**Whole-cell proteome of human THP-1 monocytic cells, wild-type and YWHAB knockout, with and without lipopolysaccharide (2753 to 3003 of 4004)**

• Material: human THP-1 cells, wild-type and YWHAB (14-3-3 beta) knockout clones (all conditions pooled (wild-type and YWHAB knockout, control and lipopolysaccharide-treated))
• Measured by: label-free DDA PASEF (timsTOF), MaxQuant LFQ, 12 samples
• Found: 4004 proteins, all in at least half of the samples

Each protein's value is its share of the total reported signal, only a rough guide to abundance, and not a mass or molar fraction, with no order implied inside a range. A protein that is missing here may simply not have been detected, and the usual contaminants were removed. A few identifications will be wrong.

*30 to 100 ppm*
{"symbol": "AAK1", "accession": "Q2M2I8"}
{"symbol": "ABCD1", "accession": "P33897"}
{"symbol": "ABHD10", "accession": "Q9NUJ1"}
{"symbol": "ABRAXAS2", "accession": "Q15018"}
{"symbol": "ACY1", "accession": "Q03154"}
{"symbol": "ADPRS", "accession": "Q9NX46"}
{"symbol": "AGFG1", "accession": "P52594"}
{"symbol": "AGL", "accession": "P35573"}
{"symbol": "AGMAT", "accession": "Q9BSE5"}
{"symbol": "AGPAT5", "accession": "Q9NUQ2"}
{"symbol": "AKAP17A", "accession": "Q02040"}
{"symbol": "ALDH1B1", "accession": "P30837"}
{"symbol": "AP2S1", "accession": "P53680"}
{"symbol": "APLP2", "accession": "Q06481"}
{"symbol": "ARFGEF2", "accession": "Q9Y6D5"}
{"symbol": "ARNT", "accession": "P27540"}
{"symbol": "ATG5", "accession": "Q9H1Y0"}
{"symbol": "ATP5MJ", "accession": "P56378"}
{"symbol": "ATXN2", "accession": "Q99700"}
{"symbol": "AUP1", "accession": "Q9Y679"}
{"symbol": "AVL9", "accession": "Q8NBF6"}
{"symbol": "BAG1", "accession": "Q99933"}
{"symbol": "BPTF", "accession": "Q12830"}
{"symbol": "CAMK2G/CAMK2B", "accession": "Q13555"}
{"symbol": "CANT1", "accession": "Q8WVQ1"}
{"symbol": "CARS2", "accession": "Q9HA77"}
{"symbol": "CASP8", "accession": "Q14790"}
{"symbol": "CAST", "accession": "P20810"}
{"symbol": "CCDC137", "accession": "Q6PK04"}
{"symbol": "CCDC97", "accession": "Q96F63"}
{"symbol": "CCNT1", "accession": "O60563"}
{"symbol": "CD93", "accession": "Q9NPY3"}
{"symbol": "CDC27", "accession": "P30260"}
{"symbol": "CEBPG", "accession": "P53567"}
{"symbol": "CEP43", "accession": "O95684"}
{"symbol": "CERS2", "accession": "Q96G23"}
{"symbol": "CHD1L", "accession": "Q86WJ1"}
{"symbol": "CHMP1A", "accession": "Q9HD42"}
{"symbol": "CHMP1B", "accession": "Q7LBR1"}
{"symbol": "CIAO2A", "accession": "Q9H5X1"}
{"symbol": "CISD2", "accession": "Q8N5K1"}
{"symbol": "CNN3", "accession": "Q15417"}
{"symbol": "COG3", "accession": "Q96JB2"}
{"symbol": "COQ9", "accession": "O75208"}
{"symbol": "CPNE8", "accession": "Q86YQ8"}
{"symbol": "CRYZ", "accession": "Q08257"}
{"symbol": "CSNK1A1", "accession": "P48729"}
{"symbol": "CTPS2", "accession": "Q9NRF8"}
{"symbol": "CUL1", "accession": "Q13616"}
{"symbol": "CYP51A1", "accession": "Q16850"}
{"symbol": "DAGLB", "accession": "Q8NCG7"}
{"symbol": "DAXX", "accession": "Q9UER7"}
{"symbol": "DBT", "accession": "P11182"}
{"symbol": "DCP1A", "accession": "Q9NPI6"}
{"symbol": "DCTD", "accession": "P32321"}
{"symbol": "DCTN6", "accession": "O00399"}
{"symbol": "DCUN1D1", "accession": "Q96GG9"}
{"symbol": "DDI2", "accession": "Q5TDH0"}
{"symbol": "DDX24", "accession": "Q9GZR7"}
{"symbol": "DENND4A", "accession": "Q7Z401"}
{"symbol": "DNAJC10", "accession": "Q8IXB1"}
{"symbol": "DNAJC17", "accession": "Q9NVM6"}
{"symbol": "DNASE2", "accession": "O00115"}
{"symbol": "DPM1", "accession": "O60762"}
{"symbol": "DPP9", "accession": "Q86TI2"}
{"symbol": "DPYD", "accession": "Q12882"}
{"symbol": "DUSP12", "accession": "Q9UNI6"}
{"symbol": "ECSIT", "accession": "Q9BQ95"}
{"symbol": "EED", "accession": "O75530"}
{"symbol": "EFL1", "accession": "Q7Z2Z2"}
{"symbol": "EHHADH", "accession": "Q08426"}
{"symbol": "EI24", "accession": "O14681"}
{"symbol": "EIF2AK2", "accession": "P19525"}
{"symbol": "EPHX1", "accession": "P07099"}
{"symbol": "EPS15L1", "accession": "Q9UBC2"}
{"symbol": "ERGIC3", "accession": "Q9Y282"}
{"symbol": "ERMP1", "accession": "Q7Z2K6"}
{"symbol": "FAM120A", "accession": "Q9NZB2"}
{"symbol": "FAM91A1", "accession": "Q658Y4"}
{"symbol": "FAM98A", "accession": "Q8NCA5"}
{"symbol": "FBN2", "accession": "P35556"}
{"symbol": "FBXO22", "accession": "Q8NEZ5"}
{"symbol": "FIS1", "accession": "Q9Y3D6"}
{"symbol": "FLOT2", "accession": "Q14254"}
{"symbol": "FMNL1", "accession": "O95466"}
{"symbol": "FNBP1", "accession": "Q96RU3"}
{"symbol": "FNTA", "accession": "P49354"}
{"symbol": "FNTB", "accession": "P49356"}
{"symbol": "FRYL", "accession": "O94915"}
{"symbol": "GABPA", "accession": "Q06546"}
{"symbol": "GALK2", "accession": "Q01415"}
{"symbol": "GALNT2", "accession": "Q10471"}
{"symbol": "GFM2", "accession": "Q969S9"}
{"symbol": "GINS4", "accession": "Q9BRT9"}
{"symbol": "GM2A", "accession": "P17900"}
{"symbol": "GMPPA", "accession": "Q96IJ6"}
{"symbol": "GNL1", "accession": "P36915"}
{"symbol": "GNL2", "accession": "Q13823"}
{"symbol": "GNPNAT1", "accession": "Q96EK6"}
{"symbol": "GOLGA3", "accession": "Q08378"}
{"symbol": "GPATCH4", "accession": "Q5T3I0"}
{"symbol": "GSE1", "accession": "Q14687"}
{"symbol": "GSK3A", "accession": "P49840"}
{"symbol": "GSK3B", "accession": "P49841"}
{"symbol": "GTF2A2", "accession": "P52657"}
{"symbol": "GTF3C1", "accession": "Q12789"}
{"symbol": "GYS1", "accession": "P13807"}
{"symbol": "HDHD2", "accession": "Q9H0R4"}
{"symbol": "HMGN4", "accession": "O00479"}
{"symbol": "IKBIP", "accession": "Q70UQ0"}
{"symbol": "IMP4", "accession": "Q96G21"}
{"symbol": "INTS3", "accession": "Q68E01"}
{"symbol": "INTS7", "accession": "Q9NVH2"}
{"symbol": "INTS9", "accession": "Q9NV88"}
{"symbol": "IQGAP2", "accession": "Q13576"}
{"symbol": "IRF2BP1", "accession": "Q8IU81"}
{"symbol": "JUND", "accession": "P17535"}
{"symbol": "KBTBD11", "accession": "O94819"}
{"symbol": "KIF23", "accession": "Q02241"}
{"symbol": "KLC4", "accession": "Q9NSK0"}
{"symbol": "KRT8", "accession": "P05787"}
{"symbol": "LAT2", "accession": "Q9GZY6"}
{"symbol": "LMBRD1", "accession": "Q9NUN5"}
{"symbol": "LRCH3", "accession": "Q96II8"}
{"symbol": "LRRC40", "accession": "Q9H9A6"}
{"symbol": "MAD1L1", "accession": "Q9Y6D9"}
{"symbol": "MAX", "accession": "P61244"}
{"symbol": "MCM3AP", "accession": "O60318"}
{"symbol": "METTL1", "accession": "Q9UBP6"}
{"symbol": "METTL3", "accession": "Q86U44"}
{"symbol": "MKI67", "accession": "P46013"}
{"symbol": "MLC1", "accession": "Q15049"}
{"symbol": "MLH1", "accession": "P40692"}
{"symbol": "MOCS3", "accession": "O95396"}
{"symbol": "MORC3", "accession": "Q14149"}
{"symbol": "MPHOSPH10", "accession": "O00566"}
{"symbol": "MRI1", "accession": "Q9BV20"}
{"symbol": "MRPL20", "accession": "Q9BYC9"}
{"symbol": "MRPL22", "accession": "Q9NWU5"}
{"symbol": "MRPS2", "accession": "Q9Y399"}
{"symbol": "MRPS25", "accession": "P82663"}
{"symbol": "MRPS33", "accession": "Q9Y291"}
{"symbol": "MSRA", "accession": "Q9UJ68"}
{"symbol": "MTIF2", "accession": "P46199"}
{"symbol": "MTOR", "accession": "P42345"}
{"symbol": "MYBBP1A", "accession": "Q9BQG0"}
{"symbol": "NAPG", "accession": "Q99747"}
{"symbol": "NCEH1", "accession": "Q6PIU2"}
{"symbol": "NCK1", "accession": "P16333"}
{"symbol": "NDRG1", "accession": "Q92597"}
{"symbol": "NDUFAF2", "accession": "Q8N183"}
{"symbol": "NDUFC2/NDUFC2-KCTD14", "accession": "O95298"}
{"symbol": "NELFB", "accession": "Q8WX92"}
{"symbol": "NENF", "accession": "Q9UMX5"}
{"symbol": "NMRAL1", "accession": "Q9HBL8"}
{"symbol": "NOL10", "accession": "Q9BSC4"}
{"symbol": "NOL7", "accession": "Q9UMY1"}
{"symbol": "NOL9", "accession": "Q5SY16"}
{"symbol": "NOM1", "accession": "Q5C9Z4"}
{"symbol": "NPTN", "accession": "Q9Y639"}
{"symbol": "NQO1", "accession": "P15559"}
{"symbol": "NR3C1", "accession": "P04150"}
{"symbol": "NRBP1", "accession": "Q9UHY1"}
{"symbol": "NSUN5", "accession": "Q96P11"}
{"symbol": "NUDT3", "accession": "O95989"}
{"symbol": "NUP50", "accession": "Q9UKX7"}
{"symbol": "OSTM1", "accession": "Q86WC4"}
{"symbol": "OXA1L", "accession": "Q15070"}
{"symbol": "PDIA5", "accession": "Q14554"}
{"symbol": "PHF3", "accession": "Q92576"}
{"symbol": "PIH1D1", "accession": "Q9NWS0"}
{"symbol": "PIK3R4", "accession": "Q99570"}
{"symbol": "PIP4K2B", "accession": "P78356"}
{"symbol": "PITHD1", "accession": "Q9GZP4"}
{"symbol": "PLA2G4A", "accession": "P47712"}
{"symbol": "PLK1", "accession": "P53350"}
{"symbol": "PLOD1", "accession": "Q02809"}
{"symbol": "POLA2", "accession": "Q14181"}
{"symbol": "POLR2K", "accession": "P53803"}
{"symbol": "POMP", "accession": "Q9Y244"}
{"symbol": "PPM1F", "accession": "P49593"}
{"symbol": "PSMG3", "accession": "Q9BT73"}
{"symbol": "PTGR1", "accession": "Q14914"}
{"symbol": "PTPN12", "accession": "Q05209"}
{"symbol": "PTRH2", "accession": "Q9Y3E5"}
{"symbol": "QNG1", "accession": "Q5T6V5"}
{"symbol": "RABEP2", "accession": "Q9H5N1"}
{"symbol": "RACGAP1", "accession": "Q9H0H5"}
{"symbol": "RAD51", "accession": "Q06609"}
{"symbol": "RBBP6", "accession": "Q7Z6E9"}
{"symbol": "RBM33", "accession": "Q96EV2"}
{"symbol": "RCC1L", "accession": "Q96I51"}
{"symbol": "RFC1", "accession": "P35251"}
{"symbol": "RFC3", "accession": "P40938"}
{"symbol": "RFX1", "accession": "P22670"}
{"symbol": "RIOK2", "accession": "Q9BVS4"}
{"symbol": "RNF113A", "accession": "O15541"}
{"symbol": "ROCK1", "accession": "Q13464"}
{"symbol": "RPRD1A", "accession": "Q96P16"}
{"symbol": "RPRD2", "accession": "Q5VT52"}
{"symbol": "RRP1B", "accession": "Q14684"}
{"symbol": "RSBN1", "accession": "Q5VWQ0"}
{"symbol": "RSL24D1", "accession": "Q9UHA3"}
{"symbol": "SAAL1", "accession": "Q96ER3"}
{"symbol": "SAMD1", "accession": "Q6SPF0"}
{"symbol": "SATB2", "accession": "Q9UPW6"}
{"symbol": "SEC24A", "accession": "O95486"}
{"symbol": "SHMT1", "accession": "P34896"}
{"symbol": "SMAD2", "accession": "Q15796"}
{"symbol": "SNAP29", "accession": "O95721"}
{"symbol": "SS18", "accession": "Q15532"}
{"symbol": "TACO1", "accession": "Q9BSH4"}
{"symbol": "TATDN1", "accession": "Q6P1N9"}
{"symbol": "THOC5", "accession": "Q13769"}
{"symbol": "TIMM10", "accession": "P62072"}
{"symbol": "TMED3", "accession": "Q9Y3Q3"}
{"symbol": "TNFAIP8L2", "accession": "Q6P589"}
{"symbol": "TOMM7", "accession": "Q9P0U1"}
{"symbol": "TONSL", "accession": "Q96HA7"}
{"symbol": "TOX4", "accession": "O94842"}
{"symbol": "TPX2", "accession": "Q9ULW0"}
{"symbol": "TRMT1", "accession": "Q9NXH9"}
{"symbol": "TRMT11", "accession": "Q7Z4G4"}
{"symbol": "TRNT1", "accession": "Q96Q11"}
{"symbol": "TSC22D4", "accession": "Q9Y3Q8"}
{"symbol": "TWF1", "accession": "Q12792"}
{"symbol": "UBE2Q1", "accession": "Q7Z7E8"}
{"symbol": "UBQLN2", "accession": "Q9UHD9"}
{"symbol": "UBR7", "accession": "Q8N806"}
{"symbol": "UHRF2", "accession": "Q96PU4"}
{"symbol": "UNC5C", "accession": "O95185"}
{"symbol": "USP47", "accession": "Q96K76"}
{"symbol": "USP48", "accession": "Q86UV5"}
{"symbol": "UTP6", "accession": "Q9NYH9"}
{"symbol": "VANGL1", "accession": "Q8TAA9"}
{"symbol": "WDR18", "accession": "Q9BV38"}
{"symbol": "WDR4", "accession": "P57081"}
{"symbol": "WDR74", "accession": "Q6RFH5"}
{"symbol": "YTHDC1", "accession": "Q96MU7"}
{"symbol": "YTHDF3", "accession": "Q7Z739"}
{"symbol": "YY1", "accession": "P25490"}
{"symbol": "ZC3H11A", "accession": "O75152"}
{"symbol": "ZC3HAV1L", "accession": "Q96H79"}
{"symbol": "ZDHHC5", "accession": "Q9C0B5"}
{"symbol": "ZMYM3", "accession": "Q14202"}
{"symbol": "ZMYND8", "accession": "Q9ULU4"}
{"symbol": "ZNF22", "accession": "P17026"}
{"symbol": "ZNF593", "accession": "O00488"}
{"symbol": "ZNF598", "accession": "Q86UK7"}
{"symbol": "ZNF622", "accession": "Q969S3"}
{"symbol": "ZNF687", "accession": "Q8N1G0"}